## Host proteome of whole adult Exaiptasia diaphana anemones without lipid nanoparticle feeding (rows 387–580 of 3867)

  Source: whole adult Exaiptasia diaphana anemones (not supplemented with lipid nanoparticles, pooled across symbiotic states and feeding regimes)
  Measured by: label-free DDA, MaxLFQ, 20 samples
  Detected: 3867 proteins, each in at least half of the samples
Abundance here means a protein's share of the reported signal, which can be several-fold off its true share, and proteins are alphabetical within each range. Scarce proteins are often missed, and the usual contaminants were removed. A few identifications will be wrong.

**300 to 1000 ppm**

| gene or accession | protein |
| --- | --- |
| KXJ04195.1 | Succinate dehydrogenase [ubiquinone] flavoprotein subunit B, mitochondrial |
| KXJ06024.1 | S-methyl-5'-thioadenosine phosphorylase |
| KXJ06551.1 | hypothetical protein AC249_AIPGENE14588 |
| KXJ06775.1 | Carbonyl reductase |
| KXJ07011.1 | Macrophage receptor MARCO |
| KXJ07986.1 | Translationally-controlled tumor protein-like |
| KXJ08244.1 | Cytosolic acyl coenzyme A thioester hydrolase |
| KXJ08712.1 | Protein-L-isoaspartate(D-aspartate) O-methyltransferase |
| KXJ08791.1 | Skeletal aspartic acid-rich protein 1 |
| KXJ09337.1 | Aminopeptidase M1 |
| KXJ09403.1 | Ornithine aminotransferase, mitochondrial |
| KXJ09741.1 | hypothetical protein AC249_AIPGENE22985 |
| KXJ09843.1 | Spliceosome RNA helicase Ddx39b |
| KXJ09940.1 | Lipid storage droplets surface-binding protein 2 |
| KXJ10493.1 | Phosphotriesterase-related protein |
| KXJ10600.1 | Glycine-rich RNA-binding protein 10 |
| KXJ10685.1 | Melanotransferrin |
| KXJ11031.1 | Fumarate hydratase, mitochondrial |
| KXJ11135.1 | LIM zinc-binding domain-containing Nebulette |
| KXJ11271.1 | Cytochrome c oxidase subunit 6A, mitochondrial |
| KXJ11611.1 | Ras-related protein Rab-5B |
| KXJ11711.1 | hypothetical protein AC249_AIPGENE10749 |
| KXJ11829.1 | Proteasome subunit alpha type-5 |
| KXJ12003.1 | MAM and LDL-receptor class A domain-containing protein 1 |
| KXJ12012.1 | MAM and LDL-receptor class A domain-containing protein 2 |
| KXJ12239.1 | hypothetical protein AC249_AIPGENE5668 |
| KXJ12246.1 | Pyruvate dehydrogenase E1 component subunit beta, mitochondrial |
| KXJ12310.1 | Xaa-Pro dipeptidase |
| KXJ12471.1 | Integrin alpha-6 |
| KXJ12681.1 | Nuclease-sensitive element-binding protein 1 |
| KXJ13138.1 | 40S ribosomal protein S4 |
| KXJ13149.1 | Quinone oxidoreductase PIG3 |
| KXJ13261.1 | Nematocyte expressed protein 6 |
| KXJ13270.1 | Nematocyte expressed protein 6 |
| KXJ13546.1 | Zinc metalloproteinase nas-14 |
| KXJ13594.1 | Alanine aminotransferase 2 |
| KXJ13606.1 | hypothetical protein AC249_AIPGENE20121 |
| KXJ13870.1 | Microtubule-associated protein RP/EB family member 1 |
| KXJ14295.1 | Dolichyl-diphosphooligosaccharide--protein glycosyltransferase 48 kDa subunit |
| KXJ14365.1 | ATP synthase subunit gamma, mitochondrial |
| KXJ14451.1 | Proteasome subunit alpha type-6 |
| KXJ14544.1 | Vitellogenin-2 |
| KXJ14682.1 | Cholinesterase |
| KXJ14749.1 | Hydroxysteroid dehydrogenase-like protein 2 |
| KXJ15067.1 | ATP synthase subunit g, mitochondrial |
| KXJ15197.1 | V-type proton ATPase subunit G |
| KXJ15519.1 | Tyrosine-protein phosphatase non-receptor type 11 |
| KXJ15521.1 | Coagulation factor VIII |
| KXJ15582.1 | Collagen alpha-4(VI) chain |
| KXJ15651.1 | Collagen triple helix repeat-containing protein 1 |
| KXJ15721.1 | Tropomyosin A |
| KXJ15734.1 | Protein DD3-3 |
| KXJ15954.1 | Calcyphosin-like protein |
| KXJ16086.1 | Inactive pancreatic lipase-related protein 1 |
| KXJ16087.1 | Non-specific lipid-transfer protein |
| KXJ16119.1 | Fructose-1,6-bisphosphatase 1 |
| KXJ16185.1 | Protein NDRG1 |
| KXJ16196.1 | Tumor protein D54 |
| KXJ16284.1 | 60S ribosomal protein L8 |
| KXJ16306.1 | Chymotrypsinogen B |
| KXJ16335.1 | Transmembrane protease serine 9 |
| KXJ16564.1 | Lysosome-associated membrane glycoprotein 1 |
| KXJ16580.1 | Lysosome-associated membrane glycoprotein 1 |
| KXJ17121.1 | Drebrin-like protein |
| KXJ17446.1 | Prostaglandin reductase 2 |
| KXJ17591.1 | hypothetical protein AC249_AIPGENE24426 |
| KXJ17652.1 | putative aminopeptidase NPEPL1 |
| KXJ17768.1 | Glycogen phosphorylase |
| KXJ17820.1 | Glutathione S-transferase Mu 2 |
| KXJ18017.1 | Ectin |
| KXJ18544.1 | Vesicle-associated membrane protein/synaptobrevin-binding protein |
| KXJ18598.1 | Peroxiredoxin-5, mitochondrial |
| KXJ18608.1 | 60S ribosomal protein L35a |
| KXJ18609.1 | Superoxide dismutase |
| KXJ18815.1 | Vinculin |
| KXJ18872.1 | Endophilin-B1 |
| KXJ18873.1 | Far upstream element-binding protein 1 |
| KXJ18925.1 | Enhancer of rudimentary-like |
| KXJ19152.1 | Sorting nexin-6 |
| KXJ19636.1 | Extracellular metalloprotease |
| KXJ19712.1 | 60S ribosomal protein L28 |
| KXJ19714.1 | 60S ribosomal protein L35 |
| KXJ20008.1 | Leukocyte cysteine proteinase inhibitor 1 |
| KXJ20297.1 | Spectrin alpha chain |
| KXJ20449.1 | Fascin |
| KXJ20553.1 | Hydroxyacyl-coenzyme A dehydrogenase, mitochondrial |
| KXJ20561.1 | hypothetical protein AC249_AIPGENE9413 |
| KXJ20601.1 | Phosphomannomutase |
| KXJ20985.1 | 40S ribosomal protein S24 |
| KXJ20987.1 | PDZ and LIM domain protein 5 |
| KXJ21105.1 | Insoluble matrix shell protein 1 |
| KXJ21167.1 | Cytochrome c oxidase subunit NDUFA4 |
| KXJ21257.1 | Tyrosine-protein kinase Src42A |
| KXJ21399.1 | hypothetical protein AC249_AIPGENE8868 |
| KXJ21616.1 | Calmodulin |
| KXJ21838.1 | RNA-binding protein Musashi-like 2 |
| KXJ21882.1 | Major vault protein |
| KXJ21979.1 | Cystathionine gamma-lyase |
| KXJ22230.1 | Collagen alpha-6(VI) chain |
| KXJ22283.1 | UTP--glucose-1-phosphate uridylyltransferase |
| KXJ22324.1 | hypothetical protein AC249_AIPGENE23048 |
| KXJ22626.1 | hypothetical protein AC249_AIPGENE26568 |
| KXJ22643.1 | Alkaline phosphatase, tissue-nonspecific isozyme |
| KXJ22787.1 | Heterogeneous nuclear ribonucleoprotein Q |
| KXJ22815.1 | Guanine nucleotide-binding protein subunit alpha-12 |
| KXJ22827.1 | Enoyl-CoA hydratase, mitochondrial |
| KXJ22929.1 | Chymotrypsin-like protease CTRL-1 |
| KXJ23091.1 | hypothetical protein AC249_AIPGENE16066 |
| KXJ23113.1 | Serine/threonine-protein phosphatase 2A 65 kDa regulatory subunit A alpha isoform |
| KXJ23155.1 | V-type proton ATPase catalytic subunit A |
| KXJ23164.1 | Neural cell adhesion molecule 1 |
| KXJ23243.1 | CD63 antigen |
| KXJ23280.1 | Small ubiquitin-related modifier 1 |
| KXJ23471.1 | Actin-binding LIM protein 1 |
| KXJ23494.1 | Transmembrane protease serine 3 |
| KXJ23535.1 | Steryl-sulfatase |
| KXJ23593.1 | hypothetical protein AC249_AIPGENE12391 |
| KXJ23691.1 | Matrilin-3 |
| KXJ23792.1 | Translocon-associated protein subunit alpha |
| KXJ24185.1 | Alanine--tRNA ligase, cytoplasmic |
| KXJ24382.1 | Serine--pyruvate aminotransferase, mitochondrial |
| KXJ24413.1 | T-complex protein 1 subunit theta |
| KXJ24531.1 | Fibrillin-3 |
| KXJ24613.1 | Guanine nucleotide-binding protein G(i) subunit alpha |
| KXJ24617.1 | NAD(P) transhydrogenase, mitochondrial |
| KXJ24652.1 | Serine/threonine-protein phosphatase 6 regulatory subunit 3 |
| KXJ24813.1 | 2-aminoethylphosphonate--pyruvate transaminase |
| KXJ24838.1 | Collagen alpha-6(VI) chain |
| KXJ24902.1 | ZP domain-containing protein |
| KXJ24924.1 | Angiotensin-converting enzyme |
| KXJ25046.1 | Gelsolin-like protein 1 |
| KXJ25053.1 | 3-ketoacyl-CoA thiolase, mitochondrial |
| KXJ25058.1 | Nucleobindin-2 |
| KXJ25082.1 | Gamma-glutamyltransferase light chain 1 |
| KXJ25451.1 | Fibronectin type III domain-containing protein |
| KXJ25911.1 | T-complex protein 1 subunit gamma |
| KXJ25935.1 | Translocon-associated protein subunit beta |
| KXJ26127.1 | 60S ribosomal protein L13a |
| KXJ26142.1 | Ectonucleoside triphosphate diphosphohydrolase 1 |
| KXJ26168.1 | ATP synthase subunit O, mitochondrial |
| KXJ26373.1 | Methylosome protein 50 |
| KXJ26469.1 | Nucleoside diphosphate kinase B |
| KXJ26551.1 | 60S ribosomal protein L10 |
| KXJ26617.1 | 40S ribosomal protein S9 |
| KXJ26639.1 | Aly/REF export factor 2 |
| KXJ26715.1 | Glycine dehydrogenase (decarboxylating), mitochondrial |
| KXJ26784.1 | Tetratricopeptide repeat protein 30A |
| KXJ26844.1 | Isochorismatase domain-containing protein 2, mitochondrial |
| KXJ26877.1 | Myosin-2 essential light chain |
| KXJ27047.1 | Nucleosome assembly protein 1-like 1 |
| KXJ27289.1 | Proteasome subunit alpha type-7-A |
| KXJ27439.1 | Cathepsin L |
| KXJ27442.1 | Alpha-L-fucosidase |
| KXJ27626.1 | Inorganic pyrophosphatase |
| KXJ27694.1 | 1,2-dihydroxy-3-keto-5-methylthiopentene dioxygenase |
| KXJ27719.1 | T-complex protein 1 subunit alpha |
| KXJ27721.1 | Protein deglycase DJ-1 |
| KXJ27741.1 | Four and a half LIM domains protein 2 |
| KXJ27748.1 | Peroxidasin-like |
| KXJ27888.1 | Retinal dehydrogenase 1 |
| KXJ27942.1 | Carbonic anhydrase 2 |
| KXJ28021.1 | EGF and laminin G domain-containing protein |
| KXJ28264.1 | 60S ribosomal protein L5-A |
| KXJ28513.1 | 60S ribosomal protein L38 |
| KXJ28576.1 | 60S ribosomal protein L3 |
| KXJ28739.1 | Sorting nexin-2 |
| KXJ29020.1 | Neuroglobin |
| KXJ29072.1 | GTP-binding nuclear protein Ran |
| KXJ29101.1 | Beta-ureidopropionase |
| KXJ29404.1 | hypothetical protein AC249_AIPGENE27020 |
| KXJ29425.1 | hypothetical protein AC249_AIPGENE26984 |
| KXJ29670.1 | hypothetical protein AC249_AIPGENE20861 |
| KXJ29870.1 | Toxin AvTX-60A |
| KXJ29919.1 | Protein NPC2-like |
| KXJ29980.1 | Mammalian ependymin-related protein 1 |
| KXJ30063.1 | Cell surface glycoprotein 1 |

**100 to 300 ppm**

| id | protein name |
| --- | --- |
| KXJ08869.1 | hypothetical protein AC249_AIPGENE5298 |
| KXJ09750.1 | Short/branched chain specific acyl-CoA dehydrogenase, mitochondrial |
| KXJ10558.1 | Ubiquitin-conjugating enzyme E2 N |
| KXJ11686.1 | Beta-adrenergic receptor kinase 2 |
| KXJ12375.1 | 14-3-3-like protein 2 |
| KXJ12530.1 | Peptidyl-prolyl cis-trans isomerase FKBP3 |
| KXJ13959.1 | Choline dehydrogenase, mitochondrial |
| KXJ14609.1 | Small nuclear ribonucleoprotein G |
| KXJ16150.1 | ATP synthase subunit e, mitochondrial |
| KXJ16692.1 | hypothetical protein AC249_AIPGENE16130 |
| KXJ16966.1 | Collagen alpha-2(I) chain |
| KXJ18623.1 | hypothetical protein AC249_AIPGENE3773 |
| KXJ18703.1 | Protein CutA-like |
| KXJ19871.1 | Carbonic anhydrase-related protein 10 |
| KXJ20363.1 | Electron transfer flavoprotein subunit beta |
| KXJ25954.1 | Peptidyl-prolyl cis-trans isomerase B |
| KXJ26200.1 | hypothetical protein AC249_AIPGENE3377 |
| KXJ29215.1 | Uncharacterized protein YMR196W |